Nars (Asparaginyl-tRNA synthetase) in Rattus norvegicus

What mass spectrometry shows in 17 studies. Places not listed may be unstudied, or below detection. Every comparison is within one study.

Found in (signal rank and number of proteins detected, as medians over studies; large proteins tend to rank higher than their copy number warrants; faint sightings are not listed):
oligodendrocyte precursor cells — #250 of 3400 (1 study)
heart primordium — #520 of 7200 (1 study)
primitive heart tube — #640 of 7100 (1 study)
neurointermediate lobe of pituitary — #660 of 7400 (2 studies, 640 to 690)
C6 cells — #230 of 770 (1 study)
PC12 cells — #510 of 3600 (1 study)
liver microtissues — #380 of 880 (1 study)
astrocytes — #400 of 780 (1 study)
cerebrospinal fluid — #450 of 990 (1 study)
spermatids — #1300 of 4200 (1 study)
colon — #870 of 1800 (1 study)
spermatocytes — #1400 of 4300 (1 study)
Sertoli cells — #1400 of 4400 (1 study)
right atrium — #1700 of 5700 (1 study)
left atrium — #1800 of 5600 (1 study)
thymus — #1500 of 3800 (1 study)
right ventricle — #1800 of 5300 (1 study)
left ventricle — #2100 of 5400 (1 study)
heart left ventricle — #1700 of 3300 (2 studies, 1400 to 1900)
R28 cells — #2200 of 4200 (1 study)

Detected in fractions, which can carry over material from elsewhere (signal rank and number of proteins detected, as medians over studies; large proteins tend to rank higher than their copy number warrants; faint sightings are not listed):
L6 myoblasts, membranes — #360 of 6200 (1 study)

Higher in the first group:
neonatal rat ventricular myocytes in culture; Tbx18 transduction vs GFP transduction: 1.3x (n=5)

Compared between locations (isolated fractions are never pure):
Rattus norvegicus; C6 glioma cells vs astrocytes: 1.8x higher (n=11)